**ckb-2 Choline kinase B2 in Caenorhabditis elegans [P46559]**

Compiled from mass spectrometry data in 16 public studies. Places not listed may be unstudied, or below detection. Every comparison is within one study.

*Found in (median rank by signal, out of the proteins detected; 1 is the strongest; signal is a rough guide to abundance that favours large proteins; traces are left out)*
* young adult; no. 1100 of 5400 (1 study)
* L4 larva; no. 2200 of 6000 (1 study)
* whole organism; no. 2200 of 4500 (2 studies, 2000 to 2300)
* whole animal; no. 2300 of 4700 (4 studies, 1300 to 3000)
* whole body; no. 2500 of 5200 (6 studies, 1500 to 4300)
* larva; no. 2000 of 3300 (1 study)

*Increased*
* daf-2(e1370) vs wild type, both at day 15 of adulthood, in whole adult C. elegans worms: 4.1x (n=4)

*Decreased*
* added Sip1 vs no added chaperone, in insoluble fraction of lysate from non-synchronized hsp-17 deletion Caenorhabditis elegans heated at 37 °C: 1.5x (n=4)

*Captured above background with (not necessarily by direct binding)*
* Sip1 pull-down vs pre-immune serum control, at 20 °C, in antiserum co-immunoprecipitations from lysate of mixed-stage Caenorhabditis elegans worms: 2.9x (n=3)
* Hsp16.2 pull-down vs pre-immune serum control, at 20 °C, in antiserum co-immunoprecipitations from lysate of mixed-stage Caenorhabditis elegans worms: 4.7x (n=3)

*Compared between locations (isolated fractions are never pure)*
* gonad vs intestine, single-worm tissue, in Caenorhabditis elegans: 6.9x lower (n=6)